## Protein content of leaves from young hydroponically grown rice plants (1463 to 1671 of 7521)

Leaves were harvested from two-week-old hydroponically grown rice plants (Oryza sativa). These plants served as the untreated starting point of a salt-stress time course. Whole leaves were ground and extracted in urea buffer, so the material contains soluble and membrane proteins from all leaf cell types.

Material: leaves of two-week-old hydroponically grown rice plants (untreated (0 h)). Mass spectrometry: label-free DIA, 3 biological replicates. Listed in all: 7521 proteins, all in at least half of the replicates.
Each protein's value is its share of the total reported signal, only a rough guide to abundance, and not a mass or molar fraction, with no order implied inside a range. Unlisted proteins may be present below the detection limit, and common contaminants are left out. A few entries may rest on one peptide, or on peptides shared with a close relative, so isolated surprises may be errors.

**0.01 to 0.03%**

| Symbol | Name |
| --- | --- |
| ABH1 | Nuclear cap-binding protein subunit 1 |
| ALS1 | Acetolactate synthase 1, chloroplastic |
| ARD2 | Acireductone dioxygenase 2 |
| ARF/Os01g0813400 | ADP-ribosylation factor 2 |
| ASA2 | Anthranilate synthase alpha subunit 2, chloroplastic |
| AT4 | Acyl transferase 4 |
| B1056G08.121 | Dirigent protein |
| B1144D11.37-1 | Os01g0559000 protein |
| B1793G04.8-1 | Dynamin like protein 2a |
| BGLU8 | Beta-glucosidase 8 |
| C4HL | Trans-cinnamate 4-monooxygenase |
| CAD1 | Probable cinnamyl alcohol dehydrogenase 1 |
| CAL1 | Defensin-like protein CAL1 |
| CBP31 | Serine carboxypeptidase-like |
| CHS1 | Chalcone synthase 1 |
| CM-LOX1 | Lipoxygenase 7, chloroplastic |
| COPZ1 | Coatomer subunit zeta-1 |
| CYP74A1 | Allene oxide synthase 1, chloroplastic |
| DJA7A/DJA7B/DJA8 | Chaperone protein dnaJ A7A, chloroplastic |
| FOR1 | Polygalacturonase inhibitor 1 |
| G6PGH2 | 6-phosphogluconate dehydrogenase, decarboxylating 2, chloroplastic |
| GATA | Glutamyl-tRNA(Gln) amidotransferase subunit A, chloroplastic/mitochondrial |
| GRXS12 | Monothiol glutaredoxin-S12, chloroplastic |
| GSH1-2 | Glutamate--cysteine ligase B, chloroplastic |
| HXK6 | Hexokinase-6 |
| ILL1 | IAA-amino acid hydrolase ILR1-like 1 |
| LAC24 | Laccase-24 |
| LOC_Os03g26630 | Os03g0383800 protein |
| LOC_Os11g05260 | Os11g0150100 protein |
| LOC_Os11g07670 | Dirigent protein |
| LOC_Os11g16320 | ER membrane protein complex subunit 10 |
| LOC_Os11g24560 | Protein transport protein SEC23 |
| MSBP2 | Membrane steroid-binding protein 2 |
| nad7 | NAD(P)H dehydrogenase subunit H |
| NAP1;2 | Nucleosome assembly protein 1;2 |
| ndhH | NAD(P)H-quinone oxidoreductase subunit H, chloroplastic |
| OAT | Ornithine aminotransferase, mitochondrial |
| OJ1119_C05.21-1 | Aminoimidazolecarboximide ribonucleotide transformylase |
| OJ1340_C08.131 | Eukaryotic translation initiation factor 6 |
| OJ1562_B11.122 | Karyopherin-beta 3 variant |
| Os01g0139200 | Os01g0139200 protein |
| Os01g0216000 | Esterase |
| Os01g0253300 | Importin subunit alpha-1a |
| Os01g0500900 | Tyrosine--tRNA ligase |
| Os01g0510600 | Os01g0510600 protein |
| Os01g0516600 | Os01g0516600 protein |
| Os01g0542000 | Os01g0542000 protein |
| Os01g0600000 | Os01g0600000 protein |
| Os01g0614500 | Os01g0614500 protein |
| Os01g0691700 | Serine/threonine-protein phosphatase |
| Os01g0703600 | Os01g0703600 protein |
| Os01g0720300 | Os01g0720300 protein |
| Os01g0753100 | NOGO-interacting mitochondrial protein |
| Os01g0772800 | Signal recognition particle 54 kDa protein |
| Os01g0799900 | Latex-abundant protein |
| Os01g0850900 | Os01g0850900 protein |
| Os01g0860300 | Ribosomal protein |
| Os01g0871300 | Aspartate aminotransferase |
| Os01g0894700 | Os01g0894700 protein |
| Os01g0929100 | Os01g0929100 protein |
| Os01g0937100 | Os01g0937100 protein |
| Os01g0962600 | 40S ribosomal protein S10 |
| Os02g0125100 | 3-isopropylmalate dehydratase large subunit |
| Os02g0146700 | 26S proteasome non-ATPase regulatory subunit 2 homolog |
| Os02g0171100 | Glyceraldehyde-3-phosphate dehydrogenase |
| Os02g0180200 | Os02g0180200 protein |
| Os02g0234800 | Os02g0234800 protein |
| Os02g0287000 | Small ribosomal subunit protein eS1 |
| Os02g0510100 | Os02g0510100 protein |
| Os02g0530100 | Os02g0530100 protein |
| Os02g0589700 | Os02g0589700 protein |
| Os02g0637000 | Putative ripening-related protein 2 |
| Os02g0690700 | Clathrin coat assembly protein AP50 |
| Os02g0708100 | Os02g0708100 protein |
| Os02g0759900 | Os02g0759900 protein |
| Os02g0770000 | Proteasome subunit beta |
| Os03g0101600 | Os03g0101600 protein |
| Os03g0111200 | Os03g0111200 protein |
| Os03g0116500 | Os03g0116500 protein |
| Os03g0158200 | DEAD-box ATP-dependent RNA helicase 38 |
| Os03g0171900 | alanine--glyoxylate transaminase |
| Os03g0226700 | Os03g0226700 protein |
| Os03g0254800 | Chorismate synthase |
| Os03g0278400 | Os03g0278400 protein |
| Os03g0295800 | Os03g0295800 protein |
| Os03g0405900 | Probable nucleoredoxin 1-2 |
| Os03g0595300 | Os03g0595300 protein |
| Os03g0596900 | Os03g0596900 protein |
| Os03g0666200 | Os03g0666200 protein |
| Os03g0708400 | Os03g0708400 protein |
| Os03g0709300 | Os03g0709300 protein |
| Os03g0731100 | Os03g0731100 protein |
| Os03g0758100 | Alpha-1,4 glucan phosphorylase |
| Os03g0784700 | Ferredoxin--NADP reductase, root isozyme, chloroplastic |
| Os03g0788300 | Cell wall protein |
| Os03g0825400 | Mitochondrial import inner membrane translocase subunit |
| Os04g0340300 | Os04g0340300 protein |
| Os04g0390000 | 2-oxoglutarate dehydrogenase, mitochondrial |
| Os04g0497400 | 6,7-dimethyl-8-ribityllumazine synthase |
| Os04g0523000 | OSJNBb0065J09.4 protein |
| Os04g0601400 | OSJNBa0041A02.4 protein |
| Os04g0606000 | OSJNBa0035M09.5 protein |
| Os04g0614000 | 2,4-dienoyl-CoA reductase [(3E)-enoyl-CoA-producing] |
| Os04g0643300 | Os04g0643300 protein |
| Os05g0151400 | Os05g0151400 protein |
| Os05g0163000 | arginine--tRNA ligase |
| Os05g0187000 | Proteasome subunit beta |
| Os05g0272800 | Os05g0272800 protein |
| Os05g0387200 | Os05g0387200 protein |
| Os05g0400400 | Complex III subunit 9 |
| Os05g0401200 | Os05g0401200 protein |
| Os05g0456300 | Os05g0456300 protein |
| Os05g0517500 | folate gamma-glutamyl hydrolase |
| Os05g0549700 | threonine synthase |
| Os05g0561500 | 3-deoxy-manno-octulosonate cytidylyltransferase |
| Os05g0568900 | DegP protease |
| Os05g0584200 | Late embryogenesis abundant protein |
| Os06g0167100 | AP-1 complex subunit gamma |
| Os06g0175900 | Os06g0175900 protein |
| Os06g0238300 | CREG2-protein-like |
| Os06g0278000 | Os06g0278000 protein |
| Os06g0342200 | Eukaryotic translation initiation factor 4C |
| Os06g0559500 | Os06g0559500 protein |
| Os06g0647400 | Os06g0647400 protein |
| Os06g0652400 | Probable GDP-L-fucose synthase 1 |
| Os06g0666600 | Glyceraldehyde-3-phosphate dehydrogenase |
| Os06g0699500 | L-dopachrome isomerase |
| Os06g0705100 | Os06g0705100 protein |
| Os07g0191200 | Plasma membrane ATPase |
| Os07g0196200 | Os07g0196200 protein |
| Os07g0621300 | Os07g0621300 protein |
| Os07g0665000 | Os07g0665000 protein |
| Os08g0109200 | Os08g0109200 protein |
| Os08g0127100 | Histidine amino acid transporter |
| Os08g0156700 | Os08g0156700 protein |
| Os08g0156800 | Os08g0156800 protein |
| Os08g0205400 | Copper chaperone |
| Os08g0206900 | Os08g0206900 protein |
| Os08g0359000 | Os08g0359000 protein |
| Os08g0486200 | Os08g0486200 protein |
| Os08g0522400 | L-ascorbate peroxidase |
| Os08g0556900 | Os08g0556900 protein |
| Os08g0558900 | F1F0-ATPase inhibitor protein |
| Os08g0559600 | dihydroxy-acid dehydratase |
| Os08g0562500 | AER |
| Os09g0132600 | Os09g0132600 protein |
| Os09g0258600 | Os09g0258600 protein |
| Os09g0345500 | Os09g0345500 protein |
| Os09g0362500 | Aminopeptidase M1-C |
| Os09g0422000 | Hydroxycinnamoyl transferase |
| Os09g0453800 | Os09g0453800 protein |
| Os09g0553600 | Nicotinate-nucleotide pyrophosphorylase [carboxylating], chloroplastic |
| Os09g0571400 | Peptidyl-prolyl cis-trans isomerase |
| Os10g0205200 | Ubiquitin-fold modifier-conjugating enzyme 1 |
| Os10g0476600 | Os10g0476600 protein |
| Os10g0503500 | Malic enzyme |
| Os10g0528400 | glutathione transferase |
| Os10g0573700 | Carnitine/acylcarnitine translocase |
| Os10g0580800 | ATP-dependent Clp protease proteolytic subunit |
| Os11g0168300 | Os11g0168300 protein |
| Os11g0214900 | Dirigent protein |
| Os11g0687100 | Os11g0687100 protein |
| Os11g0687200 | Os11g0687200 protein |
| Os12g0210800 | 3-deoxy-8-phosphooctulonate synthase |
| Os12g0632700 | Malate dehydrogenase, glyoxysomal |
| OSJNBa0027J18.5 | Macronuclear development protein |
| OSJNBa0037H03.5 | Carboxypeptidase |
| OSJNBb0015I02.18 | Iron-sulfur cluster-binding protein |
| OSJNBb0058B20.18 | Cell elongation protein DIMINUTO (Cell elongation protein Dwarf1) |
| OsJ_01438 | Carbohydrate-binding-like fold |
| OsJ_03768 | Phosphoglycerate kinase |
| OsJ_03802 | Tubulin beta chain |
| OsJ_05944 | K Homology domain-containing protein |
| OsJ_06316 | Uncharacterized protein |
| OsJ_09312 | glutathione transferase |
| OsJ_09367 | cysteine--tRNA ligase |
| OsJ_10711 | Uncharacterized protein |
| OsJ_11205 | Ubiquinone biosynthesis protein |
| OsJ_16505 | MPN domain-containing protein |
| OsJ_17636 | Glutathione synthetase |
| OsJ_18066 | Protein kinase domain-containing protein |
| OsJ_21163 | Uncharacterized protein |
| OsJ_21676 | 40S ribosomal protein S24 |
| OsJ_24922 | SUMO-activating enzyme subunit |
| OsJ_28175 | RRM domain-containing protein |
| OsJ_34487 | Barwin domain-containing protein |
| OsJ_35790 | cysteine desulfurase |
| P0020C11.12-1 | Os02g0564200 protein |
| P0264G11.15-1 | Cell division inhibitor-like |
| P0426D06.18 | Protein translocase subunit SecA |
| P0458E05.23-1 | 5-oxoprolinase |
| P0506B12.43-1 | RuvB-like helicase |
| P0616D06.101 | 60S ribosomal protein L27a |
| P0680A05.8-1 | Os02g0705400 protein |
| P0684C01.5-1 | Eukaryotic translation initiation factor 3 subunit A |
| PDIL2-2 | Protein disulfide isomerase-like 2-2 |
| PEX11-1 | Peroxisomal membrane protein 11-1 |
| PL10A | DEAD-box ATP-dependent RNA helicase 37 |
| PRP19 | Pre-mRNA-processing factor 19 |
| PYRB | Aspartate carbamoyltransferase, chloroplastic |
| Q10DN0 | Tubulin alpha chain |
| RPL7A-2/RPL7A-1 | Large ribosomal subunit protein eL8y |
| spdSyn3 | Spermidine synthase 3 |
| TATB | Sec-independent protein translocase protein TATB, chloroplastic |
| TOM20 | Probable mitochondrial import receptor subunit TOM20 |
| TPR2 | Protein TOPLESS-RELATED PROTEIN 2 |
| TPR3 | Protein TPR3 |
| TUBB2 | Tubulin beta-2 chain |
| UBC5B | Ubiquitin-conjugating enzyme E2 5B |